## Levulinic acid

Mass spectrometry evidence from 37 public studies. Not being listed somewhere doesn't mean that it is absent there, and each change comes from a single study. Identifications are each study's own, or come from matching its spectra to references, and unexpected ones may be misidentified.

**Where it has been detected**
- blood plasma (Homo sapiens) | 6 studies
- feces (Homo sapiens) | 6 studies
- urine (Homo sapiens) | 3 studies
- feces (microbial community with Homo sapiens) | 3 studies
- blood serum (Homo sapiens) | 2 studies
- feces (Mus musculus) | 2 studies
- aortic endothelial cells (Bos taurus) | 1 study
- head (Drosophila melanogaster) | 1 study
- cultured cells (Eggerthella lenta) | 1 study
- colonized wood (Exidia glandulosa with Fagus sylvatica) | 1 study
- cultured cells (Fusobacterium nucleatum) | 1 study
- saliva (Homo sapiens) | 1 study
- thyroid (Homo sapiens) | 1 study
- glioblastoma cells (Homo sapiens) | 1 study
- colonized wood (Mucidula mucida with Fagus sylvatica) | 1 study
- feces (Mus musculus with Bacteroides acidifaciens) | 1 study
- feces (Mus musculus with Clostridia) | 1 study
- feces (Mus musculus with Escherichia coli) | 1 study
- quadriceps muscle (Mus musculus) | 1 study
- urine (Mus musculus) | 1 study
- urine (Mus musculus with Bacteroides thetaiotaomicron with Collinsella aerofaciens with Eubacterium rectale with Parabacteroides distasonis with Edwardsiella tarda) | 1 study
- urine (Mus musculus with Bacteroides thetaiotaomicron with Collinsella aerofaciens with Eubacterium rectale with Parabacteroides distasonis with Edwardsiella tarda with Clostridium sporogenes) | 1 study
- urine (Mus musculus with Bacteroides thetaiotaomicron) | 1 study
- urine (Mus musculus with Clostridium sporogenes) | 1 study
- cecal contents (Mus musculus with Bacteroides thetaiotaomicron) | 1 study
- cecal contents (Mus musculus with Clostridium sporogenes) | 1 study
- feces (Mus musculus with Bacteroides thetaiotaomicron) | 1 study
- feces (Mus musculus with Clostridium sporogenes) | 1 study
- urine (Mus musculus with Anaerostipes sp.) | 1 study
- urine (Mus musculus with Citrobacter portucalensis) | 1 study
- blood serum (Mus musculus) | 1 study
- brown adipose tissue (Mus musculus) | 1 study
- liver (Mus musculus) | 1 study
- bone marrow-derived macrophages (Mus musculus) | 1 study
- 3T3-L1 cells (Mus musculus) | 1 study
- T cells (Mus musculus) | 1 study
- urine (Rattus norvegicus) | 1 study
- stool culture (microbial community) | 1 study

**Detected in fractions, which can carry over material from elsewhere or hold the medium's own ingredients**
- brain, tissue homogenate supernatant (Mus musculus with Staphylococcus aureus) | 1 study
- galea, tissue homogenate supernatant (Mus musculus with Staphylococcus aureus) | 1 study
- periprosthetic tissue, tissue homogenate supernatant (Mus musculus with Staphylococcus aureus) | 1 study
- reactor water, culture medium (microbial community) | 1 study

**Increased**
- Idh3b siRNA vs control siRNA, day 7 of differentiation — mouse 3T3-L1 cells — 1.7× (n=3)
- Bacteroides thetaiotaomicron mono-colonization vs germ-free — cecal contents of adult male Swiss Webster mice — 6.7× (n=4)
- 48 h vs 6 h of growth in CHG medium — anaerobic liquid cultures of Fusobacterium nucleatum (cells and medium) — 8.5× (n=3)
- 48 h vs 6 h of growth in Gifu medium — anaerobic liquid cultures of Fusobacterium nucleatum (cells and medium) — 3.3× (n=3)
- Clostridia consortium colonization vs germ-free — feces of germ-free C57BL/6 mice — 1.6× (n=4)
- Bacteroides thetaiotaomicron mono-colonization vs germ-free — feces of adult male Swiss Webster mice — 7.9× (n=4)
- specific-pathogen-free microbiota vs germ-free — feces of adult C57BL/6 mice — 2.4× (n=6)

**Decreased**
- MDI differentiation day 2 vs undifferentiated — mouse 3T3-L1 cells — 2.2× (n=3)
- MDI differentiation day 4 vs undifferentiated — mouse 3T3-L1 cells — 2.5× (n=3)
- MDI differentiation day 8 vs undifferentiated — mouse 3T3-L1 cells — 3.8× (n=3)
- day 7 of differentiation vs day 0, control siRNA — mouse 3T3-L1 cells — 2.3× (n=3)
- exclusive enteral nutrition diet vs omnivore diet — stool of healthy adult volunteers — 1.5× (n=10)
- conventional microbiota vs germ-free — urine of adult male Swiss Webster mice — 1.6× (n=3)